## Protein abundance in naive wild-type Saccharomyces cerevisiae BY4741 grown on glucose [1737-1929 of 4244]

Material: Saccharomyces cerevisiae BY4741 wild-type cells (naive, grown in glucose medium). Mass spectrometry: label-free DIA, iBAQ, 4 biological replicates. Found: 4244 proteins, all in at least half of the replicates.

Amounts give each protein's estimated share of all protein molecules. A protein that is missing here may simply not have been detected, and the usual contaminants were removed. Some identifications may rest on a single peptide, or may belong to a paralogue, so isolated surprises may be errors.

| Rank | Gene | Protein | Share (ppm) |
| --- | --- | --- | --- |
| 1737 | SMM1 | tRNA-dihydrouridine(20) synthase [NAD(P)+] | 19 |
| 1738 | SCW10 | Probable family 17 glucosidase SCW10 | 19 |
| 1739 | FLC2 | Flavin carrier protein 2 | 19 |
| 1740 | MDN1 | Midasin | 19 |
| 1741 | PHO81 | Phosphate system positive regulatory protein PHO81 | 19 |
| 1742 | SMD1 | Small nuclear ribonucleoprotein Sm D1 | 19 |
| 1743 | ARP8 | Actin-like protein ARP8 | 19 |
| 1744 | BNA7 | Kynurenine formamidase | 19 |
| 1745 | GDH2 | NAD-specific glutamate dehydrogenase | 19 |
| 1746 | BZZ1 | Protein BZZ1 | 19 |
| 1747 | MRPL19 | Large ribosomal subunit protein uL11m | 19 |
| 1748 | ERV1 | Mitochondrial FAD-linked sulfhydryl oxidase ERV1 | 19 |
| 1749 | POP2 | Poly(A) ribonuclease POP2 | 19 |
| 1750 | TRM7 | tRNA (cytidine(32)/guanosine(34)-2'-O)-methyltransferase | 19 |
| 1751 | POM152 | Nucleoporin POM152 | 19 |
| 1752 | HBS1 | Elongation factor 1 alpha-like protein | 19 |
| 1753 | YLR118C | Acyl-protein thioesterase 1 | 19 |
| 1754 | TCD1 | tRNA threonylcarbamoyladenosine dehydratase 1 | 19 |
| 1755 | NUP133 | Nucleoporin NUP133 | 19 |
| 1756 | SWI3 | SWI/SNF complex subunit SWI3 | 19 |
| 1757 | MXR2 | Peptide methionine sulfoxide reductase 2 | 19 |
| 1758 | DBF2 | Cell cycle protein kinase DBF2 | 19 |
| 1759 | AOS1 | DNA damage tolerance protein RHC31 | 19 |
| 1760 | TMC1 | AN1-type zinc finger protein TMC1 | 19 |
| 1761 | RPD3 | Histone deacetylase RPD3 | 19 |
| 1762 | TOS7 | Uncharacterized membrane protein TOS7 | 19 |
| 1763 | NUP1 | Nucleoporin NUP1 | 19 |
| 1764 | SEC11 | Signal peptidase complex catalytic subunit SEC11 | 19 |
| 1765 | NUP100 | Nucleoporin NUP100/NSP100 | 19 |
| 1766 | TMA17 | Translation machinery-associated protein 17 | 18 |
| 1767 | YML131W | Uncharacterized membrane protein YML131W | 18 |
| 1768 | TRM5 | tRNA (guanine(37)-N(1))-methyltransferase | 18 |
| 1769 | DLD1 | D-lactate dehydrogenase [cytochrome] 1, mitochondrial | 18 |
| 1770 | ERJ5 | ER-localized J domain-containing protein 5 | 18 |
| 1771 | YLR407W | Uncharacterized protein YLR407W | 18 |
| 1772 | URE2 | Transcriptional regulator URE2 | 18 |
| 1773 | ABF1 | ARS-binding factor 1 | 18 |
| 1774 | ANB1 | Eukaryotic translation initiation factor 5A-2 | 18 |
| 1775 | REX2 | Oligoribonuclease, mitochondrial | 18 |
| 1776 | SXM1 | Importin beta SMX1 | 18 |
| 1777 | TAT1 | Valine/tyrosine/tryptophan amino-acid permease 1 | 18 |
| 1778 | CSM1 | Monopolin complex subunit CSM1 | 18 |
| 1779 | ELO1 | Fatty acid elongase 1 | 18 |
| 1780 | RBK1 | Ribokinase | 18 |
| 1781 | SUA5 | Threonylcarbamoyl-AMP synthase | 18 |
| 1782 | PTM1 | Membrane protein PTM1 | 18 |
| 1783 | KTR4 | Probable mannosyltransferase KTR4 | 18 |
| 1784 | MCM1 | Pheromone receptor transcription factor | 18 |
| 1785 | TYW1 | S-adenosyl-L-methionine-dependent tRNA 4-demethylwyosine synthase | 18 |
| 1786 | JIP5 | WD repeat-containing protein JIP5 | 18 |
| 1787 | ATM1 | Iron-sulfur clusters transporter ATM1, mitochondrial | 18 |
| 1788 | UBP14 | Ubiquitin carboxyl-terminal hydrolase 14 | 18 |
| 1789 | TOA2 | Transcription initiation factor IIA subunit 2 | 18 |
| 1790 | IMG1 | Large ribosomal subunit protein bL19m | 18 |
| 1791 | GRX4 | Monothiol glutaredoxin-4 | 18 |
| 1792 | ERG25 | C-4 methylsterol oxidase ERG25 | 18 |
| 1793 | ALG13 | UDP-N-acetylglucosamine transferase subunit ALG13 | 18 |
| 1794 | BOS1 | Protein transport protein BOS1 | 18 |
| 1795 | RSC58 | Chromatin structure-remodeling complex protein RSC58 | 18 |
| 1796 | TYW3 | tRNA wybutosine-synthesizing protein 3 | 18 |
| 1797 | VMA22 | Vacuolar ATPase assembly protein VMA22 | 18 |
| 1798 | NAR1 | Cytosolic Fe-S cluster assembly factor NAR1 | 18 |
| 1799 | ECM29 | Proteasome component ECM29 | 18 |
| 1800 | SSU72 | RNA polymerase II subunit A C-terminal domain phosphatase SSU72 | 18 |
| 1801 | UBX7 | UBX domain-containing protein 7 | 17 |
| 1802 | NUP157 | Nucleoporin NUP157 | 17 |
| 1803 | PTR2 | Peptide transporter PTR2 | 17 |
| 1804 | MIX23 | Mitochondrial intermembrane space cysteine motif-containing protein MIX23 | 17 |
| 1805 | CDC14 | Tyrosine-protein phosphatase CDC14 | 17 |
| 1806 | CIA1 | Cytosolic iron-sulfur protein assembly protein 1 | 17 |
| 1807 | CSE1 | Importin alpha re-exporter | 17 |
| 1808 | HEM12 | Uroporphyrinogen decarboxylase | 17 |
| 1809 | POL5 | rDNA transcriptional regulator POL5 | 17 |
| 1810 | RRP6 | Exosome complex exonuclease RRP6 | 17 |
| 1811 | RSM7 | Small ribosomal subunit protein uS7m | 17 |
| 1812 | HIT1 | Protein HIT1 | 17 |
| 1813 | MET12 | Methylenetetrahydrofolate reductase 1 | 17 |
| 1814 | PEX19 | Peroxisomal membrane protein import receptor PEX19 | 17 |
| 1815 | TOM71 | Protein TOM71 | 17 |
| 1816 | YPT10 | GTP-binding protein YPT10 | 17 |
| 1817 | WHI2 | Growth regulation protein | 17 |
| 1818 | FTR1 | Plasma membrane iron permease | 17 |
| 1819 | HSF1 | Heat shock transcription factor | 17 |
| 1820 | VOA1 | V0 assembly protein 1 | 17 |
| 1821 | COX14 | Cytochrome c oxidase assembly protein COX14 | 17 |
| 1822 | PPH21 | Serine/threonine-protein phosphatase PP2A-1 catalytic subunit | 17 |
| 1823 | SYO1 | Synchronized import protein 1 | 17 |
| 1824 | VPS13 | Intermembrane lipid transfer protein VPS13 | 17 |
| 1825 | RIX1 | Pre-rRNA-processing protein RIX1 | 17 |
| 1826 | LEO1 | RNA polymerase-associated protein LEO1 | 17 |
| 1827 | EPS1 | ER-retained PMA1-suppressing protein 1 | 17 |
| 1828 | NUP145 | Nucleoporin NUP145 | 17 |
| 1829 | CTF4 | DNA polymerase alpha-binding protein | 17 |
| 1830 | CAF16 | CCR4-associated factor 16 | 17 |
| 1831 | SGV1 | Serine/threonine-protein kinase BUR1 | 17 |
| 1832 | YLR287C | Uncharacterized protein YLR287C | 17 |
| 1833 | PDP3 | NuA3 HAT complex component PDP3 | 17 |
| 1834 | SST2 | Protein SST2 | 17 |
| 1835 | MDJ1 | DnaJ homolog 1, mitochondrial | 17 |
| 1836 | SPA2 | Protein SPA2 | 17 |
| 1837 | YNL035C | Uncharacterized WD repeat-containing protein YNL035C | 17 |
| 1838 | YAP1 | AP-1-like transcription factor YAP1 | 17 |
| 1839 | ARP7 | Actin-related protein 7 | 17 |
| 1840 | MPM1 | Mitochondrial peculiar membrane protein 1 | 17 |
| 1841 | HEL2 | E3 ubiquitin-protein ligase HEL2 | 17 |
| 1842 | CDC55 | Protein phosphatase PP2A regulatory subunit B | 17 |
| 1843 | KEL1 | Kelch repeat-containing protein 1 | 17 |
| 1844 | MET10 | Sulfite reductase [NADPH] flavoprotein component | 17 |
| 1845 | RFC5 | Replication factor C subunit 5 | 17 |
| 1846 | FMN1 | Riboflavin kinase | 17 |
| 1847 | MIC10 | MICOS complex subunit MIC10 | 17 |
| 1848 | YBL055C | Deoxyribonuclease Tat-D | 17 |
| 1849 | CAB1 | Pantothenate kinase CAB1 | 17 |
| 1850 | NSG1 | Protein NSG1 | 17 |
| 1851 | RIA1 | Ribosome assembly protein 1 | 17 |
| 1852 | UBP1 | Ubiquitin carboxyl-terminal hydrolase 1 | 16 |
| 1853 | POP6 | Ribonucleases P/MRP protein subunit POP6 | 16 |
| 1854 | UGA2 | Succinate-semialdehyde dehydrogenase [NADP(+)] | 16 |
| 1855 | TFB3 | RNA polymerase II transcription factor B subunit 3 | 16 |
| 1856 | VAN1 | Mannan polymerase I complex VAN1 subunit | 16 |
| 1857 | YLH47 | LETM1 domain-containing protein YLH47, mitochondrial | 16 |
| 1858 | CHD1 | Chromo domain-containing protein 1 | 16 |
| 1859 | HIF1 | HAT1-interacting factor 1 | 16 |
| 1860 | YDL144C | Uncharacterized protein YDL144C | 16 |
| 1861 | MRPL20 | Large ribosomal subunit protein mL58 | 16 |
| 1862 | DID4 | DOA4-independent degradation protein 4 | 16 |
| 1863 | TDA3 | Putative oxidoreductase TDA3 | 16 |
| 1864 | RET1 | DNA-directed RNA polymerase III subunit RPC2 | 16 |
| 1865 | NBA1 | Protein NBA1 | 16 |
| 1866 | UFD2 | E4 ubiquitin-protein ligase UFD2 | 16 |
| 1867 | HAT2 | Histone acetyltransferase type B subunit 2 | 16 |
| 1868 | FOB1 | DNA replication fork-blocking protein FOB1 | 16 |
| 1869 | YPL245W | Uncharacterized protein YPL245W | 16 |
| 1870 | EHD3 | Small ribosomal subunit protein mS47 | 16 |
| 1871 | BEM2 | GTPase-activating protein BEM2/IPL2 | 16 |
| 1872 | MDM20 | N-terminal acetyltransferase B complex subunit MDM20 | 16 |
| 1873 | CHO2 | Phosphatidylethanolamine N-methyltransferase | 16 |
| 1874 | ATG42 | Vacuolar serine-type carboxypeptidase ATG42 | 16 |
| 1875 | SRN2 | Protein SRN2 | 16 |
| 1876 | DCW1 | Mannan endo-1,6-alpha-mannosidase DCW1 | 16 |
| 1877 | HSE1 | Class E vacuolar protein-sorting machinery protein HSE1 | 16 |
| 1878 | SMB1 | Small nuclear ribonucleoprotein-associated protein B | 16 |
| 1879 | EFR3 | Protein EFR3 | 16 |
| 1880 | TRL1 | tRNA ligase | 16 |
| 1881 | HBN1 | Putative nitroreductase HBN1 | 16 |
| 1882 | SVP26 | Protein SVP26 | 16 |
| 1883 | NAF1 | H/ACA ribonucleoprotein complex non-core subunit NAF1 | 16 |
| 1884 | REF2 | RNA end formation protein 2 | 16 |
| 1885 | CCA1 | CCA tRNA nucleotidyltransferase, mitochondrial | 16 |
| 1886 | MRPL25 | Large ribosomal subunit protein mL59 | 16 |
| 1887 | NUP192 | Nucleoporin NUP192 | 16 |
| 1888 | BOL2 | BolA-like protein 2 | 16 |
| 1889 | YOR1 | Oligomycin resistance ATP-dependent permease YOR1 | 16 |
| 1890 | YKL063C | Uncharacterized protein YKL063C | 16 |
| 1891 | DLD2 | D-2-hydroxyglutarate--pyruvate transhydrogenase DLD2 | 16 |
| 1892 | SDS3 | Transcriptional regulatory protein SDS3 | 16 |
| 1893 | FCF1 | rRNA-processing protein FCF1 | 16 |
| 1894 | SEC12 | Guanine nucleotide-exchange factor SEC12 | 15 |
| 1895 | RPC34 | DNA-directed RNA polymerase III subunit RPC6 | 15 |
| 1896 | RSN1 | Uncharacterized protein RSN1 | 15 |
| 1897 | LAC1 | Ceramide synthase LAC1 | 15 |
| 1898 | SDS24 | Protein SDS24 | 15 |
| 1899 | YGR111W | Uncharacterized protein YGR111W | 15 |
| 1900 | NMD5 | Nonsense-mediated mRNA decay protein 5 | 15 |
| 1901 | SWA2 | Auxilin-like clathrin uncoating factor SWA2 | 15 |
| 1902 | BET1 | Protein transport protein BET1 | 15 |
| 1903 | DBP7 | ATP-dependent RNA helicase DBP7 | 15 |
| 1904 | YPR127W | Putative pyridoxal reductase | 15 |
| 1905 | PET191 | Mitochondrial protein PET191 | 15 |
| 1906 | RAD27 | Flap endonuclease 1 | 15 |
| 1907 | PDR17 | Phosphatidylinositol transfer protein PDR17 | 15 |
| 1908 | PLB1 | Lysophospholipase 1 | 15 |
| 1909 | KAP104 | Importin subunit beta-2 | 15 |
| 1910 | IES6 | Chromatin-remodeling complex subunit IES6 | 15 |
| 1911 | YBR242W | 5'-deoxynucleotidase YBR242W | 15 |
| 1912 | TRP1 | N-(5'-phosphoribosyl)anthranilate isomerase | 15 |
| 1913 | ENT5 | Epsin-5 | 15 |
| 1914 | YLR126C | Putative glutamine amidotransferase YLR126C | 15 |
| 1915 | SPB1 | 27S pre-rRNA (guanosine(2922)-2'-O)-methyltransferase | 15 |
| 1916 | WHI4 | Protein WHI4 | 15 |
| 1917 | VID27 | Vacuolar import and degradation protein 27 | 15 |
| 1918 | CEG1 | mRNA-capping enzyme subunit alpha | 15 |
| 1919 | MCX1 | ATP-dependent clpX-like chaperone, mitochondrial | 15 |
| 1920 | TLG2 | t-SNARE affecting a late Golgi compartment protein 2 | 15 |
| 1921 | PWP2 | Periodic tryptophan protein 2 | 15 |
| 1922 | HAT1 | Histone acetyltransferase type B catalytic subunit | 15 |
| 1923 | SWD2 | COMPASS component SWD2 | 15 |
| 1924 | TSR3 | 18S rRNA aminocarboxypropyltransferase | 15 |
| 1925 | LEA1 | U2 small nuclear ribonucleoprotein A' | 15 |
| 1926 | SAD1 | Pre-mRNA-splicing factor SAD1 | 15 |
| 1927 | LCB4 | Sphingoid long chain base kinase 4 | 15 |
| 1928 | DUR1,2 | Urea amidolyase | 15 |
| 1929 | SOP4 | Protein SOP4 | 15 |